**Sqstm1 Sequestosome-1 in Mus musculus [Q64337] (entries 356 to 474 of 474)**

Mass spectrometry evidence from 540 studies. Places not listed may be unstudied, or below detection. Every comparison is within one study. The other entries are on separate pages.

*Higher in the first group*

- oocytes isolated from mouse ovaries | postnatal day 5 vs day 2 | 2.1-fold (n=6)
- pancreas of mice | cerulein-induced acute pancreatitis vs sham | 1.9-fold (n=6)
- pancreatic islets of female mice | beta-cell Vps41 knockout vs floxed control | 37-fold (n=3)
- islets of Langerhans from young adult mice | beta-cell Atg7 knockout vs littermate control | 4.8-fold (n=3)
- cultured NG2-positive pericytes from mouse skin | siRNA knockdown vs negative control siRNA | 1.7-fold (n=3)
- primary hepatocytes isolated from liver of adult male C57BL/6NTac mice and 2D-cultured vs liver of adult male C57BL/6NTac mice | 24 h 2D culture of primary hepatocytes vs whole liver | 3.2-fold (n=8)
- mouse RAW264.7 macrophage cell line | IFN-γ and LPS (24 h) vs untreated | 4.8-fold (n=3, technical repeats)
- RAW264.7-Dox-Cas9 mouse macrophage cells with Cas9 induced by doxycycline | LPS vs untreated, in ROSA control knockout cells | 2.3-fold (n=3)
- microvesicles isolated from culture medium of mouse RAW 264.7 macrophages | Mycobacterium abscessus infection vs uninfected | 3.2-fold (n=3)
- mouse RAW 264.7 macrophage cells | LPS (24 h) vs untreated | 4.2-fold (n=3)
- right ventricle of mice | Pkp2 conditional knockout vs control | 1.3-fold (n=5)
- right ventricle of adult mice | chronic hypoxia vs standard chow diet (normoxia) | 1.6-fold (n=4)
- myofibrillar fraction of gastrocnemius muscle of male CD2F1 mice | C26 cancer cachexia vs saline-injected control | quantified only in C26 cachexia (n=6)
- sorted male germ cells from mouse testis | zygotene vs leptotene spermatocytes | 4.7-fold (n=3)
- sorted male germ cells from mouse testis | early pachytene vs zygotene spermatocytes | 2.2-fold (n=3)
- murine T cells | hypoxia vs normoxia, wild type | 2-fold (n=4)
- in vitro-expanded IL-17-producing γδ T cells from mouse lymph nodes | IL-1β and IL-23 (psoriatic) vs IL-7 alone (homeostatic) | 1.6-fold (n=12)

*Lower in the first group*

- secreted proteins in concentrated culture supernatant of mouse 9091 pancreatic cancer cells | trametinib plus nintedanib (3 days) vs untreated | 2-fold (n=3)
- secreted proteins in concentrated culture supernatant of mouse 9091 pancreatic cancer cells | trametinib plus nintedanib (7 days) vs untreated | 2.8-fold (n=3)
- aortic arch of 10-week-old mice (formalin-fixed, paraffin-embedded) | LmnaG609G/G609G progeria (Mmp13+/+) vs wild type | 1.7-fold (n=5)
- bone marrow-derived macrophages of C57BL/6 mice differentiated in culture with CSF1 | dexamethasone vs untreated | 2.2-fold (n=3)
- bone marrow-derived macrophages differentiated in vitro with M-CSF from C57BL/6J mice | LPS plus dexamethasone vs LPS alone (24 h) | 5.5-fold (n=4)
- cultured mouse cells with mutant ZNG1 vs cultured mouse cells with wild-type ZNG1 | ZNG1 mutant vs wild type, both with Beng50 | 1.7-fold (n=4)
- in vitro activated cytotoxic T lymphocytes from mouse, maintained in IL-2 | cycloheximide vs none, during 4.5 h anti-CD3 restimulation, wild type | 1.6-fold (n=4)
- mouse embryonic fibroblasts and early iPSC colonies during reprogramming with Yamanaka factors | day 3 vs day 0 of reprogramming, CYLD-deficient | 1.9-fold (n=3)
- mouse embryonic stem cell-derived gastruloids | 72 h vs 0 h | 1.6-fold (n=3)
- mouse embryonic stem cell-derived gastruloids | 120 h vs 0 h | 1.7-fold (n=3)
- immortalized bone marrow-derived macrophages (iBMDMs) from mouse | norbergenin (50 µM, 1 h) pretreatment before LPS vs LPS alone | 2.6-fold (n=4)
- immortalized bone-marrow-derived macrophages from mice | extracellular lipid IVa vs extracellular Kdo2-lipid A (1 ng/mL, 24 h) | 2.6-fold (n=3)
- kidney of male mice | methionine-deprived diet vs control diet, both after ischemia-reperfusion injury | 1.9-fold (n=3)
- liver of male C57BL/6 mice | NPLC0393 vs no NPLC0393, both with CCl4 | 2.6-fold (n=3)
- cytoplasmic fraction of livers from 3-month-old C57BL/6 mice | p62 T352A knock-in vs p62 wild type, both with hepatocyte Atg7 knockout | 6.7-fold
- quiescent primary lung fibroblasts from mice, grown to confluence in culture | 450 mOsm/l medium vs 350 mOsm/l control, both at 37 °C | 1.5-fold (n=2)
- quiescent primary lung fibroblasts from mice, grown to confluence in culture | 32 °C vs 37 °C, both in 350 mOsm/l medium | 1.3-fold (n=2)
- allograft tumors of mouse melanoma cells grown in C57BL/6 mice | Ndufs4 knockout vs non-targeting control | 1.6-fold (n=4)
- Wnk1 fl/- MLL-AF9 mouse leukaemia cells grown in culture | WNK1 inhibitor Compound 12 (3 h) vs DMSO | 1.6-fold (n=4)
- oocytes isolated from mouse ovaries | postnatal day 10 vs day 5 | 1.6-fold (n=6)
- back skin of adult mice | anti-IL-17RA antibody vs vehicle gel, both with imiquimod | 1.6-fold (n=6)
- sorted male germ cells from mouse testis | early diplotene vs late pachytene spermatocytes | 1.7-fold (n=3)

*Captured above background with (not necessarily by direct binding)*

- alpha-TC1.6 mouse pancreatic alpha cells | SMNDC1 pull-down vs control pull-down | quantified only in SMNDC1 IP (n=2)
- beta-TC3 mouse pancreatic beta cells | SMNDC1 pull-down vs control pull-down | quantified only in SMNDC1 IP (n=2)
- BiCAP GFP-trap pull-downs of FAM134B1-Venus fragment complexes from C2C12 myotubes | FAM134B1/FAM134B2 complex pull-down vs uninduced control | 2.2-fold (n=4)
- anti-GR ChIP pull-downs from mouse embryonic fibroblasts | anti-GR pull-down vs IgG pull-down, in wild-type cells | 32-fold (n=3)
- anti-FLAG pull-downs from mouse embryonic fibroblasts | HDAC1-FLAG pull-down vs control pull-down | 3.6-fold (n=4)
- TurboID streptavidin pull-downs from mouse embryonic fibroblast cells | TurboID pull-down vs general negative control | 2.4-fold (n=5)
- anti-FLAG pull-downs from Eif4a2-knockout mouse embryonic stem cells | FLAG-Eif4a2 PTC pull-down vs empty FLAG vector | quantified only in Eif4a2 PTC (n=3)
- phagosome lumen proximity-labeling pull-downs from immortalized mouse bone marrow-derived macrophages | HRP-coated E. coli phagosome labeling vs unlabeled E. coli control | 2.7-fold (n=3)
- anti-p62/SQSTM1 immunoprecipitates from livers of male C57BL/6J mice | anti-p62/SQSTM1 immunoprecipitation in PiZ mice vs in PiZ mice lacking p62/SQSTM1 | quantified only in p62 IP PiZ (n=4)
- anti-HA lysosome immunoprecipitates from mouse Neuro-2a neuroblastoma cells | TMEM192-3xHA anti-HA LysoIP vs untagged background, cells without human APOE | 9.4-fold (n=3)
- anti-HA lysosome immunoprecipitates from mouse Neuro-2a neuroblastoma cells | TMEM192-3xHA anti-HA LysoIP vs untagged background, cells expressing human APOE3 | 13-fold (n=3)
- anti-HA lysosome immunoprecipitates from mouse Neuro-2a neuroblastoma cells | TMEM192-3xHA anti-HA LysoIP vs untagged background, cells expressing human APOE4 | 9-fold (n=3)
- anti-DDX41 or IgG immunoprecipitates from mouse retina | anti-DDX41 pull-down from wild-type vs IgG control pull-down | 35-fold (n=4)
- streptavidin pull-downs of APEX2-biotinylated proteins from the substantia nigra pars compacta of adult mice with Anxa1-Cre-targeted dopamine neurons | Anxa1-Cre APEX2 pull-down vs Cre-negative control, Lrrk2 G2019S vehicle | quantified only in G2019S vehicle (n=3)

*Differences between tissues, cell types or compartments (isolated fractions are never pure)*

- extracellular vesicles from mouse 4T1 breast cancer cells | MoVes vs small EVs | 1.9-fold higher (n=3)
- Mus musculus | isolated brain endothelial cells vs full brain tissue | 1.6-fold lower (n=4)
- Mus musculus | cerebellum vs frontal cortex | 1.8-fold lower (n=8)
- Mus musculus | distal vs proximal colon epithelium | 1.6-fold lower (n=4)
- Mus musculus | dorsal spinal cord vs dorsal root ganglia | 2.2-fold lower (n=6)
- Mus musculus | sorted mast cells vs total peritoneal exudate cells | 2.8-fold higher (n=6)
- Mus musculus | pDC vs cDC1 | 3.7-fold lower (n=4)
- Mus musculus | preCFU-E vs preMegE, both wild type | 1.7-fold higher (n=3)
- Mus musculus T-cell blasts | TIS vs parental cell lysate | 11-fold higher (n=3)
- Mus musculus T-cell blasts | exosomes vs parental cell lysate | 130-fold higher (n=3)
- Mus musculus T-cell blasts | TIS vs parental cell lysate | 10-fold higher (n=3)
- Mus musculus T-cell blasts | exosomes vs parental cell lysate | 3.8-fold higher (n=3)

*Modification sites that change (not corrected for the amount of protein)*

- K437 ubiquitylation (GlyGly on lysine) (Q64337): tibialis anterior muscle of adult C57BL/6 mice electroporated with plasmid | MuRF1 overexpression vs empty vector control | 7.9-fold higher (n=4)
- S152 phosphorylation (Q64337): quiescent primary lung fibroblasts from mice, grown to confluence in culture | 450 mOsm/l medium vs 350 mOsm/l control, both at 37 °C | 2.7-fold lower (n=2)
- S152 phosphorylation (Q64337): quiescent primary lung fibroblasts from mice, grown to confluence in culture | 32 °C vs 37 °C, both in 350 mOsm/l medium | 2.3-fold lower (n=2)
- S178 phosphorylation (Q64337): ULK1/ULK2 double knockout mouse embryonic fibroblasts | human ULK1 re-expression vs vector control, both starved in HBSS | 7.6-fold higher (n=5)
- S182 phosphorylation (Q64337): mouse Ba/F3 pro-B cells expressing JAK2 | JAK2 V617F vs wild-type JAK2, both untreated | quantified only in WT untreated (n=4)
- S182 phosphorylation (Q64337): mouse Ba/F3 pro-B cells expressing JAK2 | EPO vs untreated, wild-type JAK2 | quantified only in WT untreated (n=4)
- S24 phosphorylation (Q64337): quiescent primary lung fibroblasts from mice, grown to confluence in culture | 32 °C vs 37 °C, both in 350 mOsm/l medium | 1.6-fold lower (n=2)
- S275 phosphorylation (Q64337): mouse 3T3-L1 adipocytes differentiated in culture | chronic insulin vs untreated, both insulin-stimulated | 1.8-fold higher (n=4)
- S275 phosphorylation (Q64337): mouse Ba/F3 pro-B cells expressing JAK2 | JAK2 V617F vs wild-type JAK2, both untreated | quantified only in V617F untreated (n=4)
- S276 phosphorylation (Q64337): mouse Ba/F3 pro-B cells expressing JAK2 | JAK2 V617F vs wild-type JAK2, both untreated | quantified only in V617F untreated (n=4)
- S277 phosphorylation (Q64337): ULK1/ULK2 double knockout mouse embryonic fibroblasts | human ULK1 re-expression vs vector control, both starved in HBSS | 3.3-fold higher (n=5)
- S28 phosphorylation (Q64337): mouse 3T3-L1 adipocytes differentiated in culture | TNF vs untreated, both unstimulated | 1.9-fold higher (n=4)
- S308 phosphorylation (Q64337): mouse Ba/F3 pro-B cells expressing JAK2 | ruxolitinib and EPO vs EPO alone, wild-type JAK2 | 1.7-fold lower (n=4)
- S308 phosphorylation (Q64337): hippocampus of adult male C57BL/6N mice | pilocarpine-induced status epilepticus vs mock treatment, both 24 h after, diazepam given to both | 1.4-fold higher (n=4)
- S334 phosphorylation (Q64337): mouse Ba/F3 pro-B cells expressing JAK2 | EPO vs untreated, wild-type JAK2 | quantified only in WT EPO (n=4)
- S334 phosphorylation (Q64337): mouse Ba/F3 pro-B cells expressing JAK2 | ruxolitinib and EPO vs EPO alone, wild-type JAK2 | quantified only in WT EPO (n=4)
- S334 phosphorylation (Q64337): cortex of 4-6 week-old mice | TrkC D240A;D242A knock-in vs wild type | 1.5-fold lower (n=4)
- S334 phosphorylation (Q64337): liver of mice | long-acting glucagon analogue vs vehicle, chow diet | 4-fold higher (n=4)
- S334 phosphorylation (Q64337): quiescent primary lung fibroblasts from mice, grown to confluence in culture | 450 mOsm/l medium vs 350 mOsm/l control, both at 37 °C | 1.7-fold lower (n=2)
- S334 phosphorylation (Q64337): mouse NMuMG mammary epithelial cells stably expressing the indicated construct | full-length Fgfr2 overexpression vs GFP | 1.8-fold higher (n=4)
- S363 phosphorylation (Q64337): 3T3-L1 adipocytes differentiated in culture from fibroblasts | insulin stimulation vs no insulin, both untreated | 1.8-fold lower (n=4)
- S363 phosphorylation (Q64337): mouse Ba/F3 pro-B cells expressing JAK2 | JAK2 V617F vs wild-type JAK2, both untreated | 4.1-fold higher (n=4)
- S368 phosphorylation (UID119805): mouse IB10 embryonic stem cells | 0.1 Gy X-rays vs unirradiated, 24 h after irradiation | 1.6-fold higher (n=6)
- S368 phosphorylation (Q64337): hippocampus of adult male C57BL/6N mice | pilocarpine-induced status epilepticus vs mock treatment, both 24 h after, diazepam given to both | 1.6-fold higher (n=4)
- S368 phosphorylation (Q64337): liver of mice | long-acting glucagon analogue vs vehicle, chow diet | 1.8-fold higher (n=4)
- S368 phosphorylation (Q64337): liver of mice | long-acting glucagon analogue vs vehicle, wild type on high-fat diet | 5.7-fold higher (n=4)
- S368 phosphorylation (Q64337): quiescent primary lung fibroblasts from mice, grown to confluence in culture | 450 mOsm/l medium vs 350 mOsm/l control, both at 37 °C | 1.6-fold lower (n=2)
- S368 phosphorylation (Q64337): quiescent primary lung fibroblasts from mice, grown to confluence in culture | 32 °C vs 37 °C, both in 350 mOsm/l medium | 1.6-fold lower (n=2)
- T269 phosphorylation (Q64337): mouse Ba/F3 pro-B cells expressing JAK2 | EPO vs untreated, wild-type JAK2 | 2.7-fold higher (n=4)
- T269 phosphorylation (Q64337): mouse Ba/F3 pro-B cells expressing JAK2 | ruxolitinib and EPO vs EPO alone, wild-type JAK2 | 2-fold lower (n=4)
- T269 phosphorylation (Q64337): ULK1/ULK2 double knockout mouse embryonic fibroblasts | HBSS starvation (1 h) vs fed DMEM, in ULK1-re-expressing cells | 1.6-fold higher (n=5)
- T269 phosphorylation (Q64337): Erk1-knockout, Erk2-null mouse embryonic stem cells expressing analogue-sensitive Erk2 Q103A and inducible cRAF-ErT2 | 4OHT induction of cRAF-ErT2 (2 h) vs non-induced, both with DMSO | 2.2-fold higher (n=3)
- T269 phosphorylation (Q64337): Erk1-knockout, Erk2-null mouse embryonic stem cells expressing analogue-sensitive Erk2 Q103A and inducible cRAF-ErT2 | 1-NM-PP1 vs DMSO pretreatment, both with 4OHT induction | 2.1-fold lower (n=3)
- T269 phosphorylation (Q64337): liver of mice | AgRP neuron-activating transgene vs control genotype, both with intact Npy, 4 h stimulation | 1.8-fold lower (n=6)
- T269 phosphorylation (Q64337): quiescent primary lung fibroblasts from mice, grown to confluence in culture | 450 mOsm/l medium vs 350 mOsm/l control, both at 37 °C | 1.9-fold lower (n=2)
- T271 phosphorylation (Q64337): mouse Ba/F3 pro-B cells expressing JAK2 | JAK2 V617F vs wild-type JAK2, both untreated | 15-fold higher (n=4)
- T271 phosphorylation (Q64337): mouse Ba/F3 pro-B cells expressing JAK2 | EPO vs untreated, wild-type JAK2 | 2-fold higher (n=4)
- T271 phosphorylation (Q64337): Erk1-knockout, Erk2-null mouse embryonic stem cells expressing analogue-sensitive Erk2 Q103A and inducible cRAF-ErT2 | 4OHT induction of cRAF-ErT2 (2 h) vs non-induced, both with DMSO | 2-fold higher (n=3)
- T271 phosphorylation (Q64337): Erk1-knockout, Erk2-null mouse embryonic stem cells expressing analogue-sensitive Erk2 Q103A and inducible cRAF-ErT2 | 1-NM-PP1 vs DMSO pretreatment, both with 4OHT induction | 2.2-fold lower (n=3)
- T271 phosphorylation (Q64337): quiescent primary lung fibroblasts from mice, grown to confluence in culture | 450 mOsm/l medium vs 350 mOsm/l control, both at 37 °C | 1.8-fold lower (n=2)
- T272 phosphorylation (Q64337): 3T3-L1 adipocytes differentiated in culture from fibroblasts | insulin stimulation vs no insulin, both untreated | 2-fold higher (n=4)
- T272 phosphorylation (Q64337): mouse Ba/F3 pro-B cells expressing JAK2 | JAK2 V617F vs wild-type JAK2, both untreated | 1.8-fold higher (n=4)
- T272 phosphorylation (Q64337): mouse Ba/F3 pro-B cells expressing JAK2 | EPO vs untreated, wild-type JAK2 | 2.4-fold higher (n=4)
- T272 phosphorylation (Q64337): mouse Ba/F3 pro-B cells expressing JAK2 | ruxolitinib and EPO vs EPO alone, wild-type JAK2 | 2.5-fold lower (n=4)
- T272 phosphorylation (Q64337): mouse Ba/F3 cells expressing FLT3-ITD with the insertion in the juxtamembrane domain | quizartinib (24 h) vs untreated | 1.9-fold lower (n=4)
- T272 phosphorylation (Q64337): mouse Ba/F3 cells expressing FLT3-ITD with the insertion in the tyrosine kinase domain | quizartinib (24 h) vs untreated | 2.2-fold lower (n=4)
- T272 phosphorylation (Q64337): TRF2ts Trf2-/-;p53-/- mouse embryonic fibroblasts | LB100 vs control shRNA without drug, both after 3 h telomere uncapping at 37 °C | 3.8-fold higher (n=3)
- T272 phosphorylation (Q64337): mouse embryonic stem cells (E14TG2a) differentiated towards epiblast-like cells | 72 h of epiblast-like cell induction vs untreated | 2.1-fold higher (n=4)
- T272 phosphorylation (Q64337): Erk1-knockout, Erk2-null mouse embryonic stem cells expressing analogue-sensitive Erk2 Q103A and inducible cRAF-ErT2 | 4OHT induction of cRAF-ErT2 (2 h) vs non-induced, both with DMSO | 2-fold higher (n=3)
- T272 phosphorylation (Q64337): Erk1-knockout, Erk2-null mouse embryonic stem cells expressing analogue-sensitive Erk2 Q103A and inducible cRAF-ErT2 | 1-NM-PP1 vs DMSO pretreatment, both with 4OHT induction | 1.9-fold lower (n=3)
- T272 phosphorylation (Q64337): hippocampus of adult male C57BL/6N mice | pilocarpine-induced status epilepticus vs mock treatment, both 4 h after, diazepam given to both | 1.4-fold higher (n=4)
- T272 phosphorylation (Q64337): hippocampus of adult male C57BL/6N mice | pilocarpine-induced status epilepticus vs mock treatment, both 24 h after, diazepam given to both | 1.5-fold higher (n=4)
- T272 phosphorylation (Q64337): liver of mice | long-acting glucagon analogue vs vehicle, chow diet | 2.4-fold higher (n=4)
- T272 phosphorylation (Q64337): quiescent primary lung fibroblasts from mice, grown to confluence in culture | 450 mOsm/l medium vs 350 mOsm/l control, both at 37 °C | 1.8-fold lower (n=2)